Title: Homo sapiens Puromycin-sensitive aminopeptidase-like protein (NPEPPSL1)

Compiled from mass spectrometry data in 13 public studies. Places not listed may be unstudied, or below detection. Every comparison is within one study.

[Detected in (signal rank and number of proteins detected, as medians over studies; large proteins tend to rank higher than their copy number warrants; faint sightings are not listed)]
medulloblastoma | #680 of 7200 (1 study)
HCC827 cells | #250 of 960 (1 study)
ACH-3P cells | #410 of 2600 (1 study)
neuroepithelial stem cells | #570 of 3200 (1 study)
differentiated neurons | #670 of 3200 (1 study)
cortical plate | #660 of 2600 (1 study)
aortic smooth muscle cells | #1200 of 5300 (1 study)
786-O cells | #790 of 1600 (1 study)
saliva | #700 of 1000 (1 study)
ventricular zone | #1200 of 2600 (1 study)
SiHa cells | #900 of 1400 (1 study)
spleen | #1400 of 3200 (1 study)
Caki-1 cells | #1200 of 2200 (1 study)
C-33 A cells | #920 of 1400 (1 study)
A2780 cells | #1200 of 2200 (1 study)
OCI cells | #1900 of 2900 (1 study)
breast tumor | #2700 of 4600 (1 study)

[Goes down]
dexamethasone (1 µM, 48 h) vs untreated, in human A549 lung adenocarcinoma cells: 1.7× (n=4)

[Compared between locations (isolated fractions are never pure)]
cortical plate vs ventricular zone, in microdissected layers of human developing neocortex: 2.1× higher (n=4, technical repeats)